# angiotensinogen (XP_020929649.1) in Sus scrofa

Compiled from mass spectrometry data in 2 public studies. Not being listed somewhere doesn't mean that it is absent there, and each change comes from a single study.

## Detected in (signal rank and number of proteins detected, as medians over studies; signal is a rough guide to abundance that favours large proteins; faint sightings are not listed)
- skeletal muscle (thigh) [#820 of 1700 (1 study)]
- skeletal muscle (upper arm) [#810 of 1600 (1 study)]
- heart [#860 of 1700 (1 study)]
- skeletal muscle [#980 of 1800 (2 studies, 970 to 1000)]